== SNAPC4 – snRNA-activating protein complex subunit 4 in Homo sapiens [Q5SXM2] ==

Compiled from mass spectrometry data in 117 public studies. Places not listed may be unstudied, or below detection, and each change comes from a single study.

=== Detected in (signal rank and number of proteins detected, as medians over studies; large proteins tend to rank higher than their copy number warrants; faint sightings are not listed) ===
  HEK293 Flp-In cells  #1600 of 8400 (1 study)
  OVCAR-8 cells  #2300 of 6600 (1 study)
  SH-SY5Y cells  #2500 of 8200 (4 studies, 830 to 6100)
  colon cancer cells  #2400 of 6100 (1 study)
  D283 Med cells  #3200 of 9600 (1 study)
  giant cell tumor of bone cells  #2900 of 7000 (1 study)
  embryoid bodies  #3400 of 9500 (1 study)
  osteosarcoma cells  #3000 of 7100 (1 study)
  mesenchymal stem cells  #2900 of 6300 (1 study)
  OPM-2 cells  #3400 of 8100 (1 study)
  embryonic stem cells  #3700 of 9000 (3 studies, 2900 to 4500)
  cancer cell lines  #3400 of 7300 (1 study)
  HCT116 cells  #3800 of 9000 (3 studies, 3700 to 4700)
  TEX cells  #3400 of 6800 (1 study)
  Flp-In T-REx 293 cells  #3800 of 8300 (1 study)
  JJN-3 cells  #3900 of 8400 (1 study)
  trophectoderm-like cells  #4000 of 8600 (1 study)
  1321N1 cells  #4600 of 11000 (1 study)
  bone marrow mesenchymal stem cells  #3700 of 7100 (1 study)
  LP-1 cells  #4000 of 8100 (1 study)
  NCI-H929 cells  #4100 of 8500 (1 study)
  heart  #2900 of 4200 (1 study)
  MM.1S cells  #4100 of 8300 (1 study)
  SEM cells  #4100 of 8100 (1 study)
  foreskin fibroblasts  #4300 of 9000 (1 study)
  HEK293 cells  #4000 of 7700 (10 studies, middle half 3600 to 4500)
  RC-K8 cells  #4100 of 7800 (1 study)
  HT-29 cells  #3800 of 6800 (1 study)
  Huh7 cells  #4700 of 10000 (2 studies)
  HaCaT cells (Homo sapiens with Human alphaherpesvirus 1)  #3800 of 6600 (1 study)
  gastric cancer cell lines  #4100 of 7500 (1 study)
  MCF7 cells  #4200 of 8000 (5 studies, 2300 to 5500)
  AsPC-1 cells  #3900 of 6700 (1 study)
  K562 cells  #4100 of 7200 (4 studies, 3800 to 5600)
  RKO cells  #4200 of 7300 (3 studies, 3800 to 4400)
  SW620 cells  #4200 of 7200 (1 study)
  A375 cells  #4500 of 8000 (3 studies, 3200 to 4700)
  A549 cells  #4200 of 6800 (4 studies, 2600 to 5200)
  PANC-1 cells  #4700 of 8600 (1 study)
  HEK293T cells  #4500 of 7700 (8 studies, middle half 4200 to 5500)
  NCI-H660 cells  #5000 of 9500 (1 study)
  OCI-Ly1 cells  #4700 of 7900 (1 study)
  HaCaT cells  #4600 of 7500 (2 studies, 3800 to 5500)
  KYSE-270 cells  #4900 of 8300 (1 study)
  T-ALL cells  #4600 of 7500 (1 study)
  HT-1080 cells  #5000 of 8500 (2 studies, 4800 to 5300)
  BT-549 cells  #4700 of 7500 (1 study)
  LNCaP cells  #5200 of 8800 (1 study)
  T-REx-293 cells  #4600 of 7100 (2 studies, 3500 to 5800)
  MEL202 R625G-DEG cells  #4900 of 7900 (1 study)
  SK-MEL-28 cells  #5800 of 11000 (1 study)
  MIA PaCa-2 cells  #4900 of 7400 (2 studies, 3800 to 6000)
  EA.hy926 cells  #5000 of 7900 (2 studies, 4200 to 5900)
  osteoblasts  #4900 of 7100 (1 study)
  fibroblasts  #5000 of 7300 (1 study)
  WM239A cells  #4900 of 7200 (1 study)
  NALM-6 cells  #5300 of 8100 (1 study)
  LS180 cells  #6100 of 11000 (1 study)
  fibroblasts (Homo sapiens with Murine respirovirus)  #5000 of 7300 (1 study)
  Jurkat cells  #5200 of 7700 (1 study)
  Flp-In 293 cells  #5200 of 7700 (1 study)
  SNU-C5 cells  #5500 of 8000 (1 study)
  SNU-C5 cells (Homo sapiens with Escherichia coli)  #5900 of 9100 (1 study)
  lymphoma cell lines  #6100 of 9100 (1 study)
  A549 cells (Homo sapiens with Influenza A virus)  #5900 of 8600 (1 study)
  PSN1 cells  #6000 of 8900 (1 study)
  PC-3 cells  #6100 of 9000 (1 study)
  MDA-MB-468 cells  #6900 of 11000 (1 study)

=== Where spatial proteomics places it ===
  nucleus  NCI-H1568 cells, NCI-H1975 cells, NCI-H2009 cells, NCI-H727 cells, Flp-In 293 cells, HEK293 cells, CFBE41o- cells
  nucleosol  HCC827 cells, MCF7 cells, NCI-H322 cells

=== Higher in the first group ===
  thalidomide-degrader-resistant vs parental [human A1847 ovarian cancer cells]: quantified only in Thal-resistant (n=4)
  term vs second trimester gestation [extracellular vesicles isolated from human amniotic fluid]: quantified only in Term (n=6)
  EBV infection (2 days) vs uninfected [primary B cells isolated from human peripheral blood and cultured]: 1.7-fold (n=3)
  EBV infection (4 days) vs uninfected [primary B cells isolated from human peripheral blood and cultured]: 2.6-fold (n=3)
  EBV infection (7 days) vs uninfected [primary B cells isolated from human peripheral blood and cultured]: 2.6-fold (n=3)
  EBV infection (14 days) vs uninfected [primary B cells isolated from human peripheral blood and cultured]: 2.6-fold (n=3)
  EBV infection (28 days) vs uninfected [primary B cells isolated from human peripheral blood and cultured]: 2.1-fold (n=3)
  doxycycline-induced EWSR1-FLI1 knockdown vs untreated [human EW-7 Ewing sarcoma cells with doxycycline-inducible EWSR1-FLI1 shRNA]: 2-fold (n=3)
  heat shock vs control [crude chromatin fraction of human HEK293 cells]: 3.9-fold (n=3)
  NDUFS2 knockout vs wild type [human HEK293T cells]: 1.6-fold (n=3)
  imatinib-resistant ImR vs parental K562, both drug-free [human K562 chronic myeloid leukemia cells and their imatinib-resistant derivative ImR]: 1.4-fold (n=4)
  H2O2 (20 min) vs untreated [chromatin fraction of human U2OS cells]: 2-fold (n=4)
  H2O2 (60 min) vs untreated [chromatin fraction of human U2OS cells]: 1.8-fold (n=4)

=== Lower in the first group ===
  A922500 (DGAT1 inhibitor, 72 h) vs untreated [human A375 melanoma cells]: 1.6-fold (n=3)
  vemurafenib (24 h) vs untreated [human A375 melanoma cells]: 1.6-fold (n=3)
  cortical organoids (IDMA medium) vs undifferentiated iPSCs [10-week cortical organoids differentiated from human induced pluripotent stem cells vs human induced pluripotent stem cells (UCLiOO017-A-1 line)]: quantified only in iPSC (n=3)
  covalent PIN1 inhibitor CL71 vs DMSO [cultured human cells]: 1.3-fold (n=2)
  FBL knockdown vs scrambled control, 96 h [cultured human cells]: 1.4-fold (n=3)
  YRDC knockdown vs control knockdown, both in high threonine medium [human GSC456 glioblastoma stem cells]: 1.6-fold (n=4)
  COX6B1 knockout vs wild type [human HEK293 cells]: quantified only in Wild type (n=3)
  replicative senescent vs proliferative, both ATP-supplemented [NP-40-insoluble fraction of human IMR90 lung fibroblasts]: 1.7-fold (n=4)
  induced hepatocytes vs iPSCs, both control [induced hepatocytes differentiated from human iPSCs in culture vs human induced pluripotent stem cells]: 2.6-fold (n=5)
  Ngn2-induced neurons (18 days) vs hiPSCs [human hiPSC-derived Ngn2-induced neurons vs human hiPSCs]: 3.6-fold (n=2)
  day 1 vs day 0 of neuronal differentiation [H9 human embryonic stem cells differentiating into induced neurons by NGN2 induction]: 1.8-fold (n=2)
  day 2 vs day 0 of neuronal differentiation [H9 human embryonic stem cells differentiating into induced neurons by NGN2 induction]: 2.7-fold (n=2)
  day 4 vs day 0 of neuronal differentiation [H9 human embryonic stem cells differentiating into induced neurons by NGN2 induction]: 2.5-fold (n=2)
  day 6 vs day 0 of neuronal differentiation [H9 human embryonic stem cells differentiating into induced neurons by NGN2 induction]: 2.6-fold (n=2); this study has 3 more such comparisons
  day 3 of neuronal differentiation vs undifferentiated iPSCs [human KOLF2.1J iPSCs differentiated into neurons in culture]: 2.2-fold (n=5)
  day 7 of neuronal differentiation vs undifferentiated iPSCs [human KOLF2.1J iPSCs differentiated into neurons in culture]: 3.9-fold (n=5)
  day 10 of neuronal differentiation vs undifferentiated iPSCs [human KOLF2.1J iPSCs differentiated into neurons in culture]: 5.3-fold (n=5)
  day 14 of neuronal differentiation vs undifferentiated iPSCs [human KOLF2.1J iPSCs differentiated into neurons in culture]: 210-fold (n=5)
  day 13 of differentiation vs day 0 iPSCs [human Ff-I01 iPSCs differentiated into hepatocyte-like cells in 2D culture]: 1.6-fold (n=3)
  day 21 of differentiation vs day 0 iPSCs [human Ff-I01 iPSCs differentiated into hepatocyte-like cells in 2D culture]: 2.3-fold (n=3)
  E14 (1 µM, 18 h) vs DMSO [human MM.1S multiple myeloma cells]: 1.9-fold (n=4)
  ZNF217 knockout vs wild type [human RC-K8 lymphoma cell clones]: 1.4-fold (n=4)
  differentiation for 10 days vs undifferentiated, wild type [human SH-SY5Y neuroblastoma cells]: 1.7-fold (n=3)
  CDS2 knockout vs control sgRNA [human SK-MEL-2 melanoma cells]: 2.8-fold (n=4)
  2% DMSO vs N2B27 medium without DMSO [human naive pluripotent stem cells differentiated in 2D culture toward trophectoderm]: 1.6-fold

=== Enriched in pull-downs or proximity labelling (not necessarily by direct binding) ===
  PIH1D1 BioID vs EGFP BioID, with FBS [streptavidin pull-downs of BioID-labelled proteins from human Flp-In T-REx 293 cells]: quantified only in PIH1D1 FBS (n=3)
  TurboID-TRIM52 pull-down vs TurboID-EGFP pull-down, both with epoxomicin [streptavidin pull-downs of biotinylated proteins from human RKO cells expressing TurboID-TRIM52 vs streptavidin pull-downs of biotinylated proteins from human RKO cells expressing TurboID-EGFP]: 7.1-fold (n=3)

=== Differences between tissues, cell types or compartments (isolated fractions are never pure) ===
  nucleus vs cytosol, resting cells [Homo sapiens CD4+ T cells]: 2.8-fold higher (n=3)

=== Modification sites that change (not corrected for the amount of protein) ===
  S1224 phosphorylation (Q5SXM2): vvDD-IL2 vaccinia virus infection vs mock [human PANC-1 pancreatic carcinoma cells]: 1.3-fold lower (n=4)
  S1224 phosphorylation (Q5SXM2): okadaic acid vs untreated [human retinal pigment epithelial cells]: 1.3-fold higher (n=3)
  S1224 phosphorylation (Q5SXM2): DYRK1A(WT)-SFB overexpression vs parental [human RPE-1 retinal pigment epithelial cells]: 1.5-fold lower (n=4)
  S1398 and/or S1400 phosphorylation (Q5SXM2): cisplatin for 24 h vs untreated, V5 control cells [human OVCAR5 ovarian cancer cells]: 1.9-fold higher (n=4)
  S599 phosphorylation (Q5SXM2): DYRK1A(WT)-SFB overexpression vs parental [human RPE-1 retinal pigment epithelial cells]: 1.6-fold lower (n=4)
  S599 phosphorylation (Q5SXM2): kinase-dead DYRK1A(K188R)-SFB vs wild-type DYRK1A-SFB overexpression [human RPE-1 retinal pigment epithelial cells]: 2-fold higher (n=4)
  S626 phosphorylation (Q5SXM2): DYRK1A(WT)-SFB overexpression vs parental [human RPE-1 retinal pigment epithelial cells]: 2.6-fold lower (n=4)
  S626 phosphorylation (Q5SXM2): kinase-dead DYRK1A(K188R)-SFB vs wild-type DYRK1A-SFB overexpression [human RPE-1 retinal pigment epithelial cells]: 2.6-fold higher (n=4)
  S702 phosphorylation (Q5SXM2): 30 min anti-IgM stimulation vs unstimulated, both with DMSO solvent [human BL-2 Burkitt lymphoma cells]: 1.4-fold lower (n=2)